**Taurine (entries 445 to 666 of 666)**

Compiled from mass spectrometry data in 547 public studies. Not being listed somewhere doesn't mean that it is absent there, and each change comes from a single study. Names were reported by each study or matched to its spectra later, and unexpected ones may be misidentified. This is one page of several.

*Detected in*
small intestine contents (microbial community with Mus musculus)  1 study
cecal contents (microbial community with Mus musculus)  1 study
dental plaque (microbial community with Homo sapiens)  1 study
cecal microbiota (microbial community)  1 study
marine plankton (microbial community)  1 study
open ocean surface seawater (microbial community)  1 study
feces (microbial community with Canis lupus familiaris)  1 study
surface seawater (microbial community)  1 study
deep chlorophyll maximum (microbial community)  1 study
lake water column (microbial community)  1 study
oceanic water column (microbial community)  1 study

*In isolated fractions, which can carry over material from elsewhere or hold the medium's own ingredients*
culture medium (Mus musculus)  3 studies
skeletal muscle, mitochondrial matrix (Mus musculus)  2 studies
skeletal muscle, extramitochondrial buffer (Mus musculus)  2 studies
cultured cells, culture medium (Acutalibacter muris)  1 study
cultured cells, culture medium (Akkermansia muciniphila)  1 study
egg, polar extract (Apis mellifera)  1 study
cultured cells, culture medium (Bacteroides caecimuris)  1 study
cultured cells, culture medium (Bifidobacterium animalis)  1 study
cultured cells, culture medium (Blautia coccoides)  1 study
cultured cells, culture medium (Clostridium innocuum)  1 study
cultured cells, culture medium (Enterocloster clostridioformis)  1 study
cultured cells, culture medium (Enterococcus faecalis)  1 study
cultured cells, culture medium (Flavonifractor plautii)  1 study
breast milk, fat fraction (Homo sapiens)  1 study
breast milk, skim fraction (Homo sapiens)  1 study
endometrial mesenchymal stem cells, culture medium (Homo sapiens)  1 study
HT-29 cells, culture medium (Homo sapiens)  1 study
Caco-2 cells, culture medium (Homo sapiens)  1 study
cardiac fibroblasts, culture medium (Homo sapiens)  1 study
BT-474 cells, culture medium (Homo sapiens)  1 study
culture medium (Homo sapiens)  1 study
erythrocyte culture medium, culture medium (Homo sapiens)  1 study
erythrocyte culture medium, culture medium (Homo sapiens with Babesia divergens)  1 study
lymphoblastoid cell lines, culture medium (Homo sapiens)  1 study
neural progenitor cells, culture medium (Homo sapiens)  1 study
cultured cells, culture medium (Limosilactobacillus reuteri)  1 study
cultured cells, culture medium (Muribaculum intestinale)  1 study
skeletal muscle, mitochondria (Mus musculus)  1 study
heart interstitial fluid, interstitial fluid (Mus musculus)  1 study
kidney interstitial fluid, interstitial fluid (Mus musculus)  1 study
liver interstitial fluid, interstitial fluid (Mus musculus)  1 study
lung interstitial fluid, interstitial fluid (Mus musculus)  1 study
mesenchymal stem cells, cytosol (Mus musculus)  1 study
mesenchymal stem cells, mitochondria (Mus musculus)  1 study
brain, tissue homogenate supernatant (Mus musculus with Staphylococcus aureus)  1 study
galea, tissue homogenate supernatant (Mus musculus with Staphylococcus aureus)  1 study
periprosthetic tissue, tissue homogenate supernatant (Mus musculus with Staphylococcus aureus)  1 study
HEC-1-A cells, culture medium (Streptococcus pyogenes with Homo sapiens)  1 study
cultured cells, culture medium (Turicimonas muris)  1 study
cultured cells, culture medium (Veillonella parvula)  1 study
surface seawater, particulate matter (microbial community)  1 study
reactor water, culture medium (microbial community)  1 study

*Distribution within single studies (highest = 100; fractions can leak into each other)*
Mus musculus: olfactory bulb 100, basal ganglia 68, cerebral cortex 57, cerebellum 49, down to pons 22
Mus musculus: heart 100, liver 81, lung 44, kidney 44
Mus musculus: heart interstitial fluid interstitial fluid 100, liver interstitial fluid interstitial fluid 94, kidney interstitial fluid interstitial fluid 45, lung interstitial fluid interstitial fluid 33
Homo sapiens: 786-O cells 100, 786-M1A cells 75, 786-M2A cells 71, HK-2 cells 45

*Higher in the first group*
human 786-M1A clear cell renal carcinoma metastatic cells cultured in Plasmax with 2.5% FBS vs human HK2 renal proximal tubule epithelial cells cultured in Plasmax with 2.5% FBS | 786-M1A ccRCC cells vs HK2 renal epithelial cells | 2.4x (n=12)
human 786-M2A clear cell renal carcinoma metastatic cells cultured in Plasmax with 2.5% FBS vs human HK2 renal proximal tubule epithelial cells cultured in Plasmax with 2.5% FBS | 786-M2A ccRCC cells vs HK2 renal epithelial cells | 2x (n=12)
human 786-O clear cell renal carcinoma cells cultured in Plasmax with 2.5% FBS vs human HK2 renal proximal tubule epithelial cells cultured in Plasmax with 2.5% FBS | 786-O ccRCC cells vs HK2 renal epithelial cells | 3x (n=12)
human A549 lung cancer cells with doxycycline-inducible NRF2 shRNA and shRNA-resistant full-length NRF2 | doxycycline (endogenous NRF2 knockdown, full-length NRF2 rescue) vs no doxycycline | 1.8x (n=4)
human EDTA blood plasma | necrotizing soft-tissue infection vs non-infected controls | 1.6x (n=24)
plasma of male Yorkshire swine | DCBI injury and hemorrhagic shock vs sham, 0 min after end of shock | 3x (n=5)
plasma of male Yorkshire swine | DCBI injury and hemorrhagic shock vs sham, 240 min after end of shock | 2.6x (n=5)
blood plasma of adult male C57BL/10 wild-type and mdx mice | mdx vs wild type, both without stress | 1.6x (n=8)
blood plasma of adult male C57BL/10 wild-type and mdx mice | mdx vs wild type, both after scruff stress | 3.5x (n=8)
blood plasma of adult male C57BL/10 wild-type and mdx mice | scruff stress vs no stress in mdx | 2x (n=8)
blood plasma of AOM/DSS colorectal cancer model mice with a humanized gut microbiome | ketogenic diet vs standard diet | 1.6x (n=7)
blood plasma of adult humans | lung squamous cell carcinoma vs healthy controls | 1.5x (n=31)
serum of mice | high-fat diet vs control diet, both given saline | 1.5x (n=5)
serum of 15-month-old male mice | 16 h fast vs fed, wild type | 1.7x (n=6)
serum of pet dogs | diabetic vs healthy, both fasted | 1.6x (n=9)
serum of mice | 8% hypoxia for 2 days vs normoxia | 4.3x (n=8)
serum of adult mice | TgLC vs TgL mice after tamoxifen, both fed | 2.4x (n=4)
serum of adult mice | TgLC vs TgL mice after tamoxifen, both fasted | 1.8x (n=4)
serum of adult mice | fasted vs fed in TgL mice after tamoxifen | 1.6x (n=4)
serum of adult male CD2F1 mice bearing C26 colon carcinoma tumors | cachectic vs non-cachectic C26 tumor, both on isocaloric feeding | 1.6x (n=10)
culture medium of human BT-474 breast cancer cells | 0.05 µM rotenone vs untreated (24 h) | 1.9x (n=3)
culture medium of human BT-474 breast cancer cells | 0.1 µM rotenone vs untreated (24 h) | 2.2x (n=3)
culture medium of human BT-474 breast cancer cells | 1 µM rotenone vs untreated (24 h) | 2.3x (n=3)
culture medium of human BT-474 breast cancer cells | 2 µM rotenone vs untreated (24 h) | 2.5x (n=3); this study has 2 more such comparisons
culture medium of human BT-474 breast cancer cells | 5 µM Fasnall vs vehicle | 2.2x (n=3)
culture medium of human BT-474 breast cancer cells | 10 µM Fasnall vs vehicle | 2.5x (n=3)
culture medium of human BT-474 breast cancer cells | 20 µM Fasnall vs vehicle | 2.8x (n=3)
culture medium of human BT-474 breast cancer cells | 40 µM Fasnall vs vehicle | 3.1x (n=3)
in vitro differentiated CD4+ T cells from wild-type C57BL/6 mice | Th17 conditions vs no added cytokines, wild type | 1.9x (n=3)
cecal content of cefoperazone-treated adult C57BL/6 mice | 30 h after C. difficile challenge vs before challenge | 2.2x (n=7)
cecal contents of adult male Swiss Webster mice | five-member bacterial community vs germ-free | 1.6x (n=5)
cecal contents of adult male Swiss Webster mice | six-member bacterial community vs germ-free | 1.5x (n=5)
cecal contents of adult male Swiss Webster mice | conventional microbiota vs germ-free | 2.3x (n=3)
cecal contents of adult male Swiss Webster mice | Clostridium sporogenes mono-colonization vs germ-free | 2.1x (n=4)
cecum content of 12-week-old mice | simplified microbiota colonization vs germ-free | 17x (n=8)
cecal contents of mice | 36 °C vs 22 °C ambient temperature for 7 days | 1.6x (n=10)
cecal contents of BALB/c mice colonized with a 14-member synthetic human gut microbiota vs cecal contents of germ-free BALB/c mice | 14SM colonization vs germ-free, both on fiber-free diet | 7.4x (n=4)
cecal contents of BALB/c mice colonized with a 14-member synthetic human gut microbiota vs cecal contents of germ-free BALB/c mice | 14SM colonization vs germ-free, both on fiber-rich diet | 8.1x (n=4)
culture medium conditioned by mouse non-small-cell lung cancer tumor-derived cell lines | PolG D256A mutant vs wild-type PolG tumor-derived cell lines | 3.4x (n=4)
lineage-depleted erythroid progenitor cells from E14.5 mouse fetal liver, expanded in culture | SHIN1 plus inosine vs SHIN1 alone (48 h) | 7.5x (n=3)
human stool samples | Crohn's disease vs non-IBD controls | 6.5x (n=56)
human stool samples | ulcerative colitis vs non-IBD controls | 8x (n=56)
feces of adult male Swiss Webster mice | Bacteroides thetaiotaomicron mono-colonization vs germ-free | 1.8x (n=4)
feces of adult male Swiss Webster mice | Citrobacter portucalensis mono-colonization vs germ-free | 3.7x (n=8)
feces of adult male Swiss Webster mice | six-member bacterial community vs germ-free | 4.3x (n=3)
feces of mice | iron dextran infusion vs saline infusion | 2.2x (n=27)
feces of infants and young children | age 2 months vs birth | 1.7x (n=40)
feces of infants and young children | age 6 months vs birth | 1.8x (n=40)
feces of female C57BL/6J mice bearing subcutaneous tumors | high-cellulose purified diet with 8% inulin vs low-fiber purified diet, both with anti-PD-1 | 3x (n=6)
feces of adult male C57BL/6 mice | specific pathogen free microbiota vs germ-free | 4.7x (n=6)
gastrocnemius muscle of 11-week-old male C57BL/6J mice | FoxO1 transgenic vs wild type | 1.5x (n=4)
human HTR-8/SVneo trophoblast cells | DCVC (6 h) vs untreated | 1.6x (n=5)
human HTR-8/SVneo trophoblast cells | DCVC (12 h) vs untreated | 1.6x (n=5)
mouse HY15549 iSNAT2 KPC pancreatic cancer cells (endogenous Slc38a2 deleted, dox-inducible human SLC38A2) | SNAT2 knockout (no doxycycline) vs SNAT2 re-expressed (doxycycline) | 3.6x (n=5)
HY19636 mouse pancreatic ductal adenocarcinoma cells | DON vs untreated | 1.5x (n=3)
HY19636 mouse pancreatic ductal adenocarcinoma cells | DRP-104 vs untreated | 2.1x (n=3)
human K562 cells | 1000 nM methotrexate (24 h) vs vehicle | 1.6x (n=10)
human K562 cells cultured in RPMI | 100 nM folic acid vs 2,000 nM folic acid (6 days) | 2.5x (n=4)
human K562 cells | SHIN1 (1.25 uM, 48 h) vs vehicle, both in 2000 nM folic acid | 1.7x (n=3)
human K562 cells | 100 nM vs 2000 nM folic acid for 6 days, both with vehicle | 2.6x (n=4)
human Kuramochi ovarian cancer cells adapted to 320 uM olaparib vs human Kuramochi ovarian cancer cells, drug-naive parental | olaparib-resistant (T320) vs drug-naive parental, both off drug | 7.1x (n=3)
liver tissue of patients with intrahepatic cholangiocarcinoma | intrahepatic cholangiocarcinoma tumor vs surrounding non-tumor tissue | 5.8x (n=6)
liver of C57BL/6 mice | day 1 vs day 7 after birth | 2.9x (n=3)
liver of adult mice | intermittent fasting vs ad libitum feeding, in wild-type mice | 5.1x (n=4)
periprosthetic tissue homogenate supernatant from C57BL/6J mice with S. aureus prosthetic joint infection | day 14 vs day 3 post-infection | 1.9x (n=5)
primary human pulmonary artery smooth muscle cells grown in culture | idiopathic pulmonary arterial hypertension vs control | 2.9x (n=5)
red blood cells of adult male C57BL/6 mice | Prdx2 knockout vs wild type, biotin-negative cells at 15 days | 1.6x (n=4)
Toxoplasma gondii tachyzoites grown in human myotube cultures and filter-purified | sodium fluoroacetate (500 µM, 3 d) vs solvent control | 2.6x (n=3)

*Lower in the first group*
mouse 3T3-L1 cells | MDI differentiation day 2 vs undifferentiated | 2.3x (n=3)
mouse 3T3-L1 cells | MDI differentiation day 4 vs undifferentiated | 1.8x (n=3)
blood plasma of non-obese diabetic (NOD) mice | type 1 diabetes (hyperglycemic) vs non-diabetic | 1.9x (n=30)
blood plasma of mice | 8 Gy irradiation vs not irradiated, iron-loaded | 1.7x (n=5)
plasma from adult humans | septic shock vs ambulatory controls | 1.7x (n=19)
plasma from adult humans | bacteremia without sepsis vs ambulatory controls | 2.1x (n=18)
plasma from adult humans | cardiogenic shock vs ambulatory controls | 1.8x (n=19)
serum of adult male C57BL/6J mice | isoflurane overdose vs cervical dislocation | 1.9x (n=7)
serum of adult male C57BL/6J mice | ketamine anesthesia vs cervical dislocation | 1.7x (n=7)
serum from adult volunteers vs serum from healthy adult volunteers | trauma patients vs healthy volunteers | 3.2x (n=6)
serum of adult mice | chronic 1% CCl4 vs olive oil control | 1.8x (n=6)
serum of adult mice | chronic 5% CCl4 vs olive oil control | 2x (n=6)
serum of adult mice | chronic 10% CCl4 vs olive oil control | 2.3x (n=6)
serum of human adults | sepsis-induced indirect ARDS vs non-ARDS controls | 2.1x (n=30)
anterior midshaft tibial cortical bone of human female body donors | skeletonised bone after 219-872 days outdoors vs fresh bone before placement | 22x (n=4)
bone marrow-derived macrophages from mice, cultured with L929-conditioned medium | LPS priming and ATP stimulation vs untreated | 5.2x (n=4)
bone marrow-derived macrophages from mice | killed Citrobacter rodentium (4 h) vs untreated | 2.9x (n=4)
bone marrow-derived macrophages from mice | killed Listeria innocua (4 h) vs untreated | 2x (n=4)
bone marrow-derived macrophages from mice | killed Pseudomonas aeruginosa (4 h) vs untreated | 2.6x (n=4)
culture medium from human bone marrow mesenchymal stromal cells | adipogenic vs control medium, both with normal glucose at 21 days | 2.2x (n=4)
human iPSC-derived brain organoids | PTEN, TP53, CDKN2A and CDKN2B knockout vs wild type, both 1 month old | 2.5x (n=5)
human iPSC-derived brain organoids | PTEN and TP53 knockout vs wild type, both 4 months old | 1.8x (n=5)
human iPSC-derived brain organoids | PTEN, TP53, CDKN2A and CDKN2B knockout vs wild type, both 4 months old | 2.1x (n=5)
human iPSC-derived brain organoids | PTEN, TP53 and NF1 knockout vs wild type, all 4 months old | 2.1x (n=5)
human BT-474 breast cancer cells | 1 µM rotenone vs untreated (24 h) | 1.6x (n=3)
human BT-474 breast cancer cells | 2 µM rotenone vs untreated (24 h) | 1.5x (n=3)
human BT-474 breast cancer cells | 5 µM rotenone vs untreated (24 h) | 1.6x (n=3)
human BT-474 breast cancer cells | 20 µM rotenone vs untreated (24 h) | 1.9x (n=3)
human BT-474 breast cancer cells | 40 µM rotenone vs untreated (24 h) | 2.1x (n=3)
human BT-474 breast cancer cells | 40 µM Fasnall vs vehicle | 1.8x (n=3)
human BT-474 breast cancer cells (intracellular metabolites) | 5 uM Fasnall vs untreated | 1.6x (n=3)
human BT-474 breast cancer cells (intracellular metabolites) | 40 uM Fasnall vs untreated | 1.6x (n=3)
activated splenic naive CD8+ T cells from male C57BL/6J mice, cultured with anti-CD3, anti-CD28 and IL-2 for 24 h | G6pd knockout vs G6pd control | 6.7x (n=3)
activated splenic CD8+ T cells from mice, cultured 24 h with anti-CD3, anti-CD28 and IL-2 | Pgd knockout vs Pgd flox/flox control | 1.8x (n=3)
cecal contents of adult C57BL/6 mice | streptomycin treatment vs untreated | 3.7x (n=4)
cecal contents of 129S1/SvImJ mice | metronidazole vs placebo, both on high-fat diet | 3.3x (n=4)
cecal contents of 129S1/SvImJ mice | vancomycin vs placebo, both on high-fat diet | 9.2x (n=4)
cecal contents of C57BL/6J mice | metronidazole vs placebo, both on high-fat diet | 6.1x (n=4)
cecal contents of C57BL/6J mice | vancomycin vs placebo, both on high-fat diet | 14x (n=4)
luminal contents of the cecum of C57BL/6 mice | amoxicillin vs vehicle | 9.9x (n=6)
cecal contents of germ-free BALB/c mice | fiber-rich vs fiber-free diet, both germ-free | 2.4x (n=4)
cecal contents of BALB/c mice colonized with a 14-member synthetic human gut microbiota | fiber-rich vs fiber-free diet, both colonized with 14SM | 2.2x (n=4)
cerebrospinal fluid of pediatric acute lymphoblastic leukemia patients | day 18 of induction therapy (including pegylated asparaginase) vs diagnosis before treatment | 1.6x (n=57)
luminal contents of the colon of C57BL/6 mice | amoxicillin vs vehicle | 7.3x (n=5)
cortex of microwave-fixed adult mice | streptozotocin-induced type 1 diabetes vs vehicle | 1.9x (n=7)
culture medium conditioned by activated mouse OT-I CD8+ T cells vs cell culture medium without cells, incubated for 30 h | medium after 30 h of activated T cell culture vs blank medium at 30 h | 1.8x (n=3)
culture medium conditioned by activated mouse OT-I CD8+ T cells vs cell culture medium without cells, incubated for 48 h | medium after 48 h of activated T cell culture vs blank medium at 48 h | 3.8x (n=3)
culture medium conditioned by mouse OP9 stromal cells vs DMEM culture medium incubated without cells | stromal cell conditioned medium vs unconditioned medium | 2.1x (n=5)
luminal contents of the distal small intestine of C57BL/6 mice | amoxicillin vs vehicle | 7.8x (n=6)
lineage-depleted erythroid progenitor cells from E14.5 mouse fetal liver, expanded in culture | SHIN1 (48 h) vs vehicle | 11x (n=3)
feces of germ-free C57BL/6 mice | Escherichia coli colonization vs germ-free | 4.8x (n=3)
stool of mice | 11 Gy irradiation vs not irradiated, both after iron dextran infusion | 9.6x (n=5)
flag leaves of stay-green bread wheat genotype | high temperature vs control temperature, 7 days | 1.6x (n=6)
heart tissue of mice | CHCHD10 S55L mutant vs wild type at 125 days | 1.7x (n=6)
human HEK293T cells | Flag-hSPAR overexpression vs empty vector | 1.8x (n=3)
hippocampus of adult female Sprague-Dawley rats | nicotine plus oral contraceptives vs nicotine alone | 1.8x (n=8)
hippocampus of adult female Sprague-Dawley rats | oral contraceptives vs saline | 1.6x (n=8)
human HT1080 fibrosarcoma cells | cystine deprivation vs complete medium | 1.8x (n=3)
magnetically purified Plasmodium falciparum 3D7 trophozoite-infected human red blood cells vs uninfected human red blood cells | P. falciparum-infected vs uninfected red blood cells, both untreated | 4.9x (n=3, technical repeats)
intestinal epithelial cells from the proximal small intestine of adult Dars2 fl/fl mice | Dars2 knockout vs control, both Dars2 fl/fl mice given tamoxifen | 1.9x (n=8)
iPSC-derived forebrain excitatory neurons differentiated in culture for 4 weeks | Fragile X syndrome vs CRISPR-corrected isogenic control | 1.8x (n=5)
human JHOC5 ovarian cancer cells with doxycycline-inducible FDX2 knockout | FDX2 loss (doxycycline withdrawal for 5 days) vs FDX2 expressed (with doxycycline) | 2.1x (n=4)
liver of C57BL/6 mice | day 21 vs day 7 after birth | 2.5x (n=5)
liver of C57BL/6 mice | day 28 vs day 7 after birth | 3x (n=5)
liver of C57BL/6 mice | day 56 vs day 7 after birth | 2.7x (n=5)
liver of aged male cynomolgus macaques | high-fat high-sugar diet vs chow diet control | 2.6x (n=3)
liver of adult mice | 11 Gy irradiation vs no irradiation, both after saline infusion | 2.9x (n=4)
liver of mice | chronic 1% CCl4 vs olive oil control | 3.3x (n=6)
liver of mice | chronic 5% CCl4 vs olive oil control | 2.7x (n=6)
liver of mice | chronic 10% CCl4 vs olive oil control | 2.9x (n=6)
liver of mice | acute 1% CCl4 vs olive oil control | 2.6x (n=6)
liver of mice | acute 5% CCl4 vs olive oil control | 3.1x (n=6)
lungs of adult female C57BL/6 mice | hyperoxia (>95% O2) vs room air, saline-treated | 1.6x (n=3)
human MCF7 breast cancer cells with PIK3CA | PIK3CA E545K mutant vs wild type | 2x (n=5)
human MDA-MB-231 breast cancer cells | hSPAR overexpression vs empty vector | 2.8x (n=3)
human MDA-MB-231 breast cancer cells | hSPAR-C overexpression vs empty vector | 3.3x (n=3)
human MDA-MB-468 breast cancer cells | homocysteine medium (24 h) vs methionine medium | 1.7x (n=4)
human MDA-MB-468 breast cancer cells | homocysteine medium (48 h) vs methionine medium | 2.1x (n=4)
luminal contents of the mid small intestine of C57BL/6 mice | amoxicillin vs vehicle | 3.5x (n=6)
human NCI/ADR-RES cancer cells vs human OVCAR-8 ovarian cancer cells | chemoresistant NCI/ADR-RES vs chemosensitive parental OVCAR-8 cells | 2.6x (n=4)
human NCI/ADR-RES cancer cells | MITOx30 (25 µM, 12 h) vs vehicle | 2.3x (n=4)
human A+ erythrocyte cultures (pellets) | Babesia divergens infection vs uninfected | 2.3x (n=3)
suspended particulate matter from the North Pacific Subtropical Gyre collected on 0.2 um filters | anticyclonic vs cyclonic eddy center, 10 m above deep chlorophyll maximum | 2.2x (n=3)
suspended particulate matter from the North Pacific Subtropical Gyre collected on 0.2 um filters | anticyclonic vs cyclonic eddy center, 20 m above deep chlorophyll maximum | 3.9x (n=3)
suspended particulate matter from the North Pacific Subtropical Gyre collected on 0.2 um filters | anticyclonic vs cyclonic eddy center, 10 m below deep chlorophyll maximum | 2.8x (n=3)
mitochondria isolated from skeletal muscle of female C57BL/6J mice, incubated in vitro with substrates | 20 min vs 0 min of incubation with 2.4 µM palmitic acid | 240x (n=5)
mitochondria isolated from skeletal muscle of female C57BL/6J mice, incubated in vitro with substrates | 20 min vs 0 min of incubation with 9.6 µM palmitic acid | 220x (n=5)
splenic B cells isolated from mice | SCAP knockout vs wild type, anti-CD40 24 h | 1.9x (n=4)
human U2OS osteosarcoma cells with AP20187-dimerizable PERK | AP20187 24 h vs vehicle, wild-type ATF4 | 1.9x (n=3)
uterine fluid of Holstein dairy cows | cows with metritis vs matched cows without metritis, on the day of metritis diagnosis | 9.1x (n=52)

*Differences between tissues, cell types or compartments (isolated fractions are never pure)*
Mus musculus | kidney vs heart | 3.1x lower (n=8)
Mus musculus interstitial fluid | kidney vs heart interstitial fluid | 2.8x lower (n=8)
Mus musculus | lung vs heart | 2.1x lower (n=7)
Mus musculus interstitial fluid | lung vs heart interstitial fluid | 2.2x lower (n=8)
brain regions of 92-week-old wild-type C57BL/6N mice | olfactory bulb vs cerebral cortex | 1.8x higher (n=15)
suspended particulate matter from the North Pacific Subtropical Gyre collected on 0.2 um filters | deep chlorophyll maximum vs surface | 1.7x higher (n=33)
suspended particulate matter from the North Pacific Subtropical Gyre collected on 0.2 um filters | 175 m vs deep chlorophyll maximum | 4.7x lower (n=33)